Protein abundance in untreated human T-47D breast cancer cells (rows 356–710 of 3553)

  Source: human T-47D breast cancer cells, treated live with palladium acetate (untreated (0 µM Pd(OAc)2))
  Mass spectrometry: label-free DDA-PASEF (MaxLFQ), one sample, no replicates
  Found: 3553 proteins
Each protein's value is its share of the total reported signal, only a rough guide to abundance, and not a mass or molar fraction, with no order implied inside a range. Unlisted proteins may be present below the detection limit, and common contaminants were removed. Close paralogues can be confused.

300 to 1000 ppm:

  AARS1
  ABAT
  ACADVL
  ACAT1
  ACLY
  ACO2
  ACP1
  ACTN1
  ACTR1A
  ACTR3
  AGR3
  AIFM1
  AIMP2
  AK2
  ALDH18A1
  ALDH7A1
  ALDH9A1
  ALYREF
  ANP32B
  ANP32E
  ANXA7
  APMAP
  APOD
  ARCN1
  ARF4
  ARF6
  ARHGAP1
  ARL3
  ASAH1
  ASS1
  ATL3
  ATOX1
  ATP5MF
  ATP5PB
  BAG6
  BLVRA
  BTF3
  CACYBP
  CALU
  CAND1
  CAP1
  CAPN7
  CAPZB
  CARHSP1
  CBR1
  CBX3
  CD46
  CDC42
  CDH1
  CDV3
  CIRBP
  CISD1
  CKAP4
  CLDN1
  CLDN3
  CLIC4
  CLTA
  CLU
  CNDP2
  CNN2
  CNPY2
  COA6
  COASY
  COPA
  COPB1
  COPB2
  COPE
  COPG1
  COPZ1
  COX5B
  CSRP1
  CSTB
  CTNND1
  CTSA
  CTTN
  CYB5A
  CYB5B
  CYB5R3
  CYC1
  DARS1
  DAZAP1
  DCTN2
  DCTPP1
  DDAH2
  DDB1
  DDT
  DDX21
  DDX3X
  DDX5
  DDX6
  DEK
  DIABLO
  DLD
  DPP3
  DUT
  DYNC1H1
  EBP
  ECH1
  ECHS1
  EHD1
  EIF1
  EIF2S2
  EIF3A
  EIF4A2
  ELAVL1
  ELOC
  ENSA
  EPRS1
  EPS8L2
  ERLIN2
  ERP44
  ESYT1
  F11R
  FAHD1
  FAM162A
  FDFT1
  FEN1
  FKBP1A
  FKBP2
  FKBP3
  FKBP5
  FUBP1
  GAA
  GAGE13
  GATD3B
  GCSH
  GDI1
  GET3
  GFM1
  GGCT
  GLO1
  GMPS
  GNS
  GRPEL1
  GSS
  HADH
  HDLBP
  HINT1
  HINT2
  HK1
  HLA-C
  HLA-DRA
  HM13
  HMGB2
  HNRNPA0
  HNRNPAB
  HNRNPL
  HNRNPR
  HNRNPUL2
  HSBP1
  HSD17B4
  HSDL2
  ILF2
  ILF3
  IMMT
  IQGAP1
  ISG15
  JPT2
  KARS1
  KHDRBS1
  KHSRP
  KPNA2
  LAMP1
  LAMP2
  LMAN2
  LMNB1
  MANF
  MAP4
  MAPRE1
  MARS1
  MCM3
  MGST1
  MGST3
  MTDH
  MYL12B
  MYOF
  NANS
  NAP1L4
  NAXE
  NDUFAB1
  NDUFB10
  NSF
  NSFL1C
  NSUN2
  NUCB2
  NUDT21
  NUDT5
  NUTF2
  OAT
  OTUB1
  PAICS
  PARP1
  PDCD6
  PDCD6IP
  PDHA1
  PDIA4
  PDZK1
  PFKP
  PGRMC2
  PHB2
  PHGDH
  PLIN3
  PLP2
  PMVK
  POTEI
  PPIF
  PPM1B
  PPP2R1A
  PPT1
  PRCP
  PRPF19
  PSAP
  PSMA1
  PSMA4
  PSMB1
  PSMC1
  PSMC3
  PSMC5
  PSMC6
  PSMD11
  PSMD13
  PSMD2
  PSMD4
  PSME1
  PSME3
  PUF60
  PYCR1
  RAB10
  RAB18
  RAB2A
  RAB6A
  RAC1
  RAP1A
  RARS1
  RCN1
  RHOA
  RNPEP
  RPL10
  RPL18A
  RPL21
  RPL27
  RPL30
  RPL32
  RPL36
  RPL37A
  RPL38
  RPL5
  RPS12
  RPS17
  RPS21
  RPS23
  RPS26
  RPS27
  RTN4
  RUVBL1
  SAR1A
  SCAMP3
  SEC24C
  SELENBP1
  SEPTIN2
  SEPTIN7
  SERBP1
  SERPINH1
  SF1
  SFN
  SLC1A5
  SNAP23
  SRSF3
  SSB
  SSBP1
  SSR1
  SSR4
  STRAP
  TCP1
  TMCO1
  TMED4
  TMT1A
  TOMM70
  TOR1AIP1
  TPD52L2
  TPM1
  TPP1
  TPT1
  TRAP1
  TSPAN13
  U2AF2
  UBAP2L
  UBE2L3
  UBE2V2
  UQCR10
  UQCRB
  UQCRFS1
  UQCRH
  VAPA
  VARS1
  VAT1
  VCL
  WARS1
  YWHAH

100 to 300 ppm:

  ABHD14B
  APEX1
  ATP1A1
  ATP5ME
  BOLA2
  BTF3L4
  CCAR2
  CERS2
  CORO1B
  EIF3F
  EIF4A3
  EIF6
  ERO1A
  ETF1
  EWSR1
  GAGE7
  GLB1
  GNB1
  GNPNAT1
  HACD3
  HADHB
  HARS1
  HIBADH
  HMGB3
  HSD17B12
  LMAN1
  MPDU1
  NAPA
  OSBPL8
  PCYT1A
  PDCD4
  PLS3
  PPA2
  PRXL2A
  PSMA2
  PSMB4
  PSMB7
  PSMC2
  PTBP3
  RAB1A
  RCN2
  RPL26L1
  RPL34
  RRBP1
  SEPTIN8
  SERPINA6
  SLC25A4
  SND1
  STAM
  STAT1
  STOML2
  TFG
  TMED7
  TOP1
  UBE2I
  VPS35